Proteins co-immunoprecipitating with endogenous p62 in bafilomycin-treated human HCT116 cells expressing EGFP

Diploid HCT116 colon carcinoma cells transiently expressing EGFP were treated with 100 nM bafilomycin A1 for 6 h. Bafilomycin A1 inhibits the vacuolar ATPase, which blocks lysosomal acidification and degradation of autophagic cargo, so p62 and its cargo tend to build up. p62 (SQSTM1) was immunoprecipitated with an anti-p62 antibody and compared with a non-specific IgG pull-down.

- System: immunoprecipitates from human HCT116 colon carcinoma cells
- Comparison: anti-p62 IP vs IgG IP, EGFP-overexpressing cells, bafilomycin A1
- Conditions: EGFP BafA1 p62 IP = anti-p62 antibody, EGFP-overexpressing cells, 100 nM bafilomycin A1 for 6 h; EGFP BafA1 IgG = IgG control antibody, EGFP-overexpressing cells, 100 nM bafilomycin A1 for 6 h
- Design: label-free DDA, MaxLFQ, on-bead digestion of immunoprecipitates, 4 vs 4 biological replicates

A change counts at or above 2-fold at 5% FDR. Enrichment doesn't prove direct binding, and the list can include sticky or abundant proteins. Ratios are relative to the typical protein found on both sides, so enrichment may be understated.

Of 252 proteins compared, 4 were enriched.

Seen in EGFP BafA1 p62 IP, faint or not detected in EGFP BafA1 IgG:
SQSTM1 (Sequestosome-1): 4/4 replicates; SRSF5 (Serine/arginine-rich splicing factor 5): 4/4 replicates; EMD (Emerin): 4/4 replicates; PCK2 (Phosphoenolpyruvate carboxykinase [GTP], mitochondrial): 4/4 replicates.

Besides p62 itself, a few proteins were recovered specifically with the p62 antibody: a splicing factor (SRSF5), the nuclear envelope protein emerin and the mitochondrial gluconeogenic enzyme PCK2.